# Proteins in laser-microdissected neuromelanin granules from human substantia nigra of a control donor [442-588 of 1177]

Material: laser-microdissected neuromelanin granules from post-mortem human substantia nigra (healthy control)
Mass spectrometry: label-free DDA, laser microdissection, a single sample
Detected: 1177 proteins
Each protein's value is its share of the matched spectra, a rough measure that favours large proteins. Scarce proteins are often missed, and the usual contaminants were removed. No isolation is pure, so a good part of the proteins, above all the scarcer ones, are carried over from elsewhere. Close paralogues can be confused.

ATP1B2 (Sodium/potassium-transporting ATPase subunit beta-2) [0.06%, usual location: cell membrane]
CACYBP (Calcyclin-binding protein) [0.06%, usual location: nucleus and cytoplasm]
MTDH (Protein LYRIC) [0.06%, usual location: endoplasmic reticulum and nucleus]
PMP2 (Myelin P2 protein) [0.06%, usual location: cytoplasm]
RPL14 (Large ribosomal subunit protein eL14) [0.06%, usual location: cytoplasm]
SNCA (Alpha-synuclein) [0.06%, usual location: cytoplasm and membrane]
SPTBN2 (Spectrin beta chain, non-erythrocytic 2) [0.06%, usual location: cytoplasm and cytoskeleton]
HP (Haptoglobin) [0.06%, usual location: secreted]
BIN1 (Myc box-dependent-interacting protein 1) [0.06%, usual location: nucleus and cytoplasm]
SDHA (Succinate dehydrogenase [ubiquinone] flavoprotein subunit, mitochondrial) [0.06%, usual location: mitochondrion]
KBTBD11 (Kelch repeat and BTB domain-containing protein 11) [0.06%]
XRCC6 (X-ray repair cross-complementing protein 6) [0.06%, usual location: nucleus and chromosome]
MYH10 (Myosin-10) [0.06%, usual location: cell projection and lamellipodium]
AHCYL1 (S-adenosylhomocysteine hydrolase-like protein 1) [0.06%, usual location: endoplasmic reticulum and cytoplasm]
MAP2K1 (Dual specificity mitogen-activated protein kinase kinase 1) [0.06%, usual location: cytoplasm and cytoskeleton]
GSTM2 (Glutathione S-transferase Mu 2) [0.06%, usual location: cytoplasm]
CAP1 (Adenylyl cyclase-associated protein 1) [0.06%, usual location: cell membrane]
GDI2 (Rab GDP dissociation inhibitor beta) [0.06%, usual location: cytoplasm and membrane]
GDA (Guanine deaminase) [0.06%]
FH (Fumarate hydratase, mitochondrial) [0.06%, usual location: mitochondrion and cytoplasm]
ALDH1L1 (Cytosolic 10-formyltetrahydrofolate dehydrogenase) [0.06%, usual location: cytoplasm and cytosol]
NCKAP1 (Nck-associated protein 1) [0.06%, usual location: cell membrane and cell projection]
IDH3G (Isocitrate dehydrogenase [NAD] subunit gamma, mitochondrial) [0.06%, usual location: mitochondrion]
ACTN4 (Alpha-actinin-4) [0.06%, usual location: nucleus and cytoplasm]
PAFAH1B1 (Platelet-activating factor acetylhydrolase IB subunit beta) [0.06%, usual location: cytoplasm and cytoskeleton]
FSCN1 (Fascin) [0.06%, usual location: cytoplasm and cytosol]
AP1M1 (AP-1 complex subunit mu-1) [0.06%, usual location: Golgi and cytoplasmic vesicle]
STIP1 (Stress-induced-phosphoprotein 1) [0.06%, usual location: cytoplasm and nucleus]
ADD3 (Gamma-adducin) [0.06%, usual location: cytoplasm and cytoskeleton]
KIF5C (Kinesin heavy chain isoform 5C) [0.06%, usual location: cytoplasm and cytoskeleton]
UPF1 (Regulator of nonsense transcripts 1) [0.06%, usual location: cytoplasm and p-body]
TF (Serotransferrin) [0.06%, usual location: secreted]
HUWE1 (E3 ubiquitin-protein ligase HUWE1) [0.06%, usual location: cytoplasm and nucleus]
DNAJC6 (Auxilin) [0.06%, usual location: cytoplasmic vesicle and clathrin-coated vesicle]
CYC1 (Cytochrome c1, heme protein, mitochondrial) [0.053%, usual location: mitochondrion]
PPP1CC (Serine/threonine-protein phosphatase PP1-gamma catalytic subunit) [0.053%, usual location: cytoplasm and nucleus]
CLU (Clusterin) [0.053%, usual location: secreted and cytoplasm]
EIF3CL (Eukaryotic translation initiation factor 3 subunit C-like protein) [0.053%, usual location: cytoplasm]
RPL13A (Large ribosomal subunit protein uL13) [0.053%, usual location: cytoplasm]
RTN3 (Reticulon-3) [0.053%, usual location: endoplasmic reticulum and Golgi]
P0DOX5 (Immunoglobulin gamma-1 heavy chain) [0.053%, usual location: secreted and cell membrane]
PRKACB (cAMP-dependent protein kinase catalytic subunit beta) [0.053%, usual location: cytoplasm and cell membrane]
EIF5A (Eukaryotic translation initiation factor 5A-1) [0.053%, usual location: cytoplasm and nucleus]
LETM1 (Mitochondrial proton/calcium exchanger protein) [0.053%, usual location: mitochondrion]
MAOA (Amine oxidase [flavin-containing] A) [0.053%, usual location: mitochondrion]
CRYZ (Quinone oxidoreductase) [0.053%, usual location: cytoplasm]
PCMT1 (Protein-L-isoaspartate(D-aspartate) O-methyltransferase) [0.053%, usual location: cytoplasm and cytosol]
APEH (Acylamino-acid-releasing enzyme) [0.053%, usual location: cytoplasm]
ATP6V1C1 (V-type proton ATPase subunit C 1) [0.053%, usual location: cytoplasmic vesicle and secretory vesicle]
ACSL6 (Long-chain-fatty-acid--CoA ligase 6) [0.053%, usual location: mitochondrion and peroxisome]
RPL23 (Large ribosomal subunit protein uL14) [0.053%, usual location: cytoplasm]
PDE2A (cGMP-dependent 3',5'-cyclic phosphodiesterase) [0.053%, usual location: cell membrane and mitochondrion]
ATP2B4 (Plasma membrane calcium-transporting ATPase 4) [0.053%, usual location: cell membrane and cell projection]
TOMM70 (Mitochondrial import receptor subunit TOM70) [0.053%, usual location: mitochondrion]
OAT (Ornithine aminotransferase, mitochondrial) [0.053%, usual location: mitochondrion]
APOE (Apolipoprotein E) [0.053%, usual location: secreted and extracellular space]
VSNL1 (Visinin-like protein 1) [0.053%]
CYCS (Cytochrome c) [0.053%, usual location: mitochondrion]
PGD (6-phosphogluconate dehydrogenase, decarboxylating) [0.053%, usual location: cytoplasm]
SLC25A22 (Mitochondrial glutamate carrier 1) [0.053%, usual location: mitochondrion]
CFL2 (Cofilin-2) [0.053%, usual location: nucleus and cytoplasm]
HNRNPA3 (Heterogeneous nuclear ribonucleoprotein A3) [0.053%, usual location: nucleus]
GPD2 (Glycerol-3-phosphate dehydrogenase, mitochondrial) [0.053%, usual location: mitochondrion]
HSPA1A (Heat shock 70 kDa protein 1A) [0.053%, usual location: cytoplasm and nucleus]
GNB2 (Guanine nucleotide-binding protein G(I)/G(S)/G(T) subunit beta-2) [0.053%, usual location: cytoplasm and perinuclear region]
RAP1GAP (Rap1 GTPase-activating protein 1) [0.053%, usual location: Golgi]
SYNCRIP (Heterogeneous nuclear ribonucleoprotein Q) [0.053%, usual location: cytoplasm and microsome]
RPL8 (Large ribosomal subunit protein uL2) [0.053%, usual location: cytoplasm]
EEF1E1 (Eukaryotic translation elongation factor 1 epsilon-1) [0.053%, usual location: cytoplasm and cytosol]
CAPZA1 (F-actin-capping protein subunit alpha-1) [0.053%, usual location: cytoplasm and cytoskeleton]
CLTB (Clathrin light chain B) [0.053%, usual location: cytoplasmic vesicle membrane and membrane]
DECR1 (2,4-dienoyl-CoA reductase [(3E)-enoyl-CoA-producing], mitochondrial) [0.053%, usual location: mitochondrion]
FAM120A (Constitutive coactivator of PPAR-gamma-like protein 1) [0.053%, usual location: cytoplasm and cell membrane]
ABHD10 (Palmitoyl-protein thioesterase ABHD10, mitochondrial) [0.053%, usual location: mitochondrion]
OXR1 (Oxidation resistance protein 1) [0.053%, usual location: mitochondrion]
RPS6 (Small ribosomal subunit protein eS6) [0.053%, usual location: cytoplasm and nucleus]
MAPRE2 (Microtubule-associated protein RP/EB family member 2) [0.053%, usual location: cytoplasm and cytoskeleton]
GDAP1 (Ganglioside-induced differentiation-associated protein 1) [0.053%, usual location: mitochondrion and cytoplasm]
RPL18A (Large ribosomal subunit protein eL20) [0.053%, usual location: cytoplasm]
GARS1 (Glycine--tRNA ligase) [0.053%, usual location: cytoplasm and cell projection]
SEC22B (Vesicle-trafficking protein SEC22b) [0.053%, usual location: endoplasmic reticulum and Golgi]
CADM4 (Cell adhesion molecule 4) [0.053%, usual location: membrane]
RAP1A (Ras-related protein Rap-1A) [0.053%, usual location: cell membrane and cytoplasm]
NIPSNAP1 (Protein NipSnap homolog 1) [0.053%, usual location: mitochondrion]
COX5A (Cytochrome c oxidase subunit 5A, mitochondrial) [0.053%, usual location: mitochondrion]
SEPTIN11 (Septin-11) [0.053%, usual location: cytoplasm and cytoskeleton]
NDUFA6 (NADH dehydrogenase [ubiquinone] 1 alpha subcomplex subunit 6) [0.053%, usual location: mitochondrion]
CRAT (Carnitine O-acetyltransferase) [0.053%, usual location: endoplasmic reticulum and peroxisome]
GRIPAP1 (GRIP1-associated protein 1) [0.053%, usual location: early endosome membrane and recycling endosome membrane]
VAT1 (Synaptic vesicle membrane protein VAT-1 homolog) [0.053%, usual location: cytoplasm and mitochondrion]
SCCPDH (Saccharopine dehydrogenase-like oxidoreductase) [0.053%]
NOVA2 (RNA-binding protein Nova-2) [0.053%, usual location: nucleus]
EEF1D (Elongation factor 1-delta) [0.053%, usual location: nucleus]
PSMD3 (26S proteasome non-ATPase regulatory subunit 3) [0.053%]
MOG (Myelin-oligodendrocyte glycoprotein) [0.053%, usual location: cell membrane]
SCFD1 (Sec1 family domain-containing protein 1) [0.053%, usual location: cytoplasm and endoplasmic reticulum]
ATL1 (Atlastin-1) [0.053%, usual location: endoplasmic reticulum and Golgi]
CAMK2B (Calcium/calmodulin-dependent protein kinase type II subunit beta) [0.053%, usual location: cytoplasm and cytoskeleton]
HOOK3 (Protein Hook homolog 3) [0.053%, usual location: cytoplasm and cytoskeleton]
DSTN (Destrin) [0.053%]
CTTN (Src substrate cortactin) [0.053%, usual location: cytoplasm and cytoskeleton]
PRKRA (Interferon-inducible double-stranded RNA-dependent protein kinase activator A) [0.053%, usual location: cytoplasm and perinuclear region]
PSMD2 (26S proteasome non-ATPase regulatory subunit 2) [0.053%]
BLVRB (Flavin reductase (NADPH)) [0.053%, usual location: cytoplasm]
SEC23A (Protein transport protein Sec23A) [0.053%, usual location: cytoplasmic vesicle and copii-coated vesicle membrane]
BCAN (Brevican core protein) [0.053%, usual location: secreted and extracellular space]
CISD1 (CDGSH iron-sulfur domain-containing protein 1) [0.053%, usual location: mitochondrion]
MAG (Myelin-associated glycoprotein) [0.053%, usual location: cell membrane and membrane raft]
PDIA6 (Protein disulfide-isomerase A6) [0.053%, usual location: endoplasmic reticulum and cell membrane]
DYNC1I1 (Cytoplasmic dynein 1 intermediate chain 1) [0.053%, usual location: cytoplasm and chromosome]
SELENBP1 (Methanethiol oxidase) [0.053%, usual location: nucleus and cytoplasm]
CCAR2 (Cell cycle and apoptosis regulator protein 2) [0.053%, usual location: nucleus and cytoplasm]
AFG3L2 (Mitochondrial inner membrane m-AAA protease component AFG3L2) [0.053%, usual location: mitochondrion]
ATIC (Bifunctional purine biosynthesis protein ATIC) [0.053%, usual location: cytoplasm and cytosol]
PYGM (Glycogen phosphorylase, muscle form) [0.053%]
WDR1 (WD repeat-containing protein 1) [0.053%, usual location: cytoplasm and cytoskeleton]
CRMP1 (Dihydropyrimidinase-related protein 1) [0.053%, usual location: cytoplasm and cytoskeleton]
LRRC47 (Leucine-rich repeat-containing protein 47) [0.053%]
PPP2R1A (Serine/threonine-protein phosphatase 2A 65 kDa regulatory subunit A alpha isoform) [0.053%, usual location: cytoplasm and nucleus]
RPL17 (Large ribosomal subunit protein uL22) [0.053%, usual location: cytoplasm]
PIN1 (Peptidyl-prolyl cis-trans isomerase NIMA-interacting 1) [0.053%, usual location: nucleus and cytoplasm]
ALDH9A1 (4-trimethylaminobutyraldehyde dehydrogenase) [0.053%, usual location: cytoplasm and cytosol]
LGALS1 (Galectin-1) [0.045%, usual location: secreted and extracellular space]
HSPB1 (Heat shock protein beta-1) [0.045%, usual location: cytoplasm and nucleus]
RPL15 (Large ribosomal subunit protein eL15) [0.045%, usual location: cytoplasm]
RAC1 (Ras-related C3 botulinum toxin substrate 1) [0.045%, usual location: cell membrane and melanosome]
ATP6V1G2 (V-type proton ATPase subunit G 2) [0.045%, usual location: melanosome and cytoplasmic vesicle]
PPP2R2A (Serine/threonine-protein phosphatase 2A 55 kDa regulatory subunit B alpha isoform) [0.045%]
EPHX1 (Epoxide hydrolase 1) [0.045%, usual location: microsome membrane and endoplasmic reticulum]
DCTN4 (Dynactin subunit 4) [0.045%, usual location: cytoplasm and cytoskeleton]
RAB18 (Ras-related protein Rab-18) [0.045%, usual location: endoplasmic reticulum and Golgi]
MIA3 (Transport and Golgi organization protein 1 homolog) [0.045%, usual location: endoplasmic reticulum]
DDC (Aromatic-L-amino-acid decarboxylase) [0.045%]
MX1 (Interferon-induced GTP-binding protein Mx1) [0.045%, usual location: cytoplasm and endoplasmic reticulum]
HSPA2 (Heat shock-related 70 kDa protein 2) [0.045%, usual location: cytoplasm and cytoskeleton]
TAGLN3 (Transgelin-3) [0.045%]
ARPC4 (Actin-related protein 2/3 complex subunit 4) [0.045%, usual location: cytoplasm and cytoskeleton]
PCCA (Propionyl-CoA carboxylase alpha chain, mitochondrial) [0.045%, usual location: mitochondrion]
RPL10A (Large ribosomal subunit protein uL1) [0.045%, usual location: cytoplasm]
EIF2S3 (Eukaryotic translation initiation factor 2 subunit 3) [0.045%, usual location: cytoplasm and cytosol]
RPS15A (Small ribosomal subunit protein uS8) [0.045%, usual location: cytoplasm and nucleus]
SEC31A (Protein transport protein Sec31A) [0.045%, usual location: cytoplasm and cytoplasmic vesicle]
PEA15 (Astrocytic phosphoprotein PEA-15) [0.045%, usual location: cytoplasm]
RPS14 (Small ribosomal subunit protein uS11) [0.045%, usual location: cytoplasm and nucleus]
AP1B1 (AP-1 complex subunit beta-1) [0.045%, usual location: Golgi and cytoplasmic vesicle]
RPL31 (Large ribosomal subunit protein eL31) [0.045%, usual location: cytoplasm]
HSD17B12 (Very-long-chain 3-oxoacyl-CoA reductase) [0.045%, usual location: endoplasmic reticulum]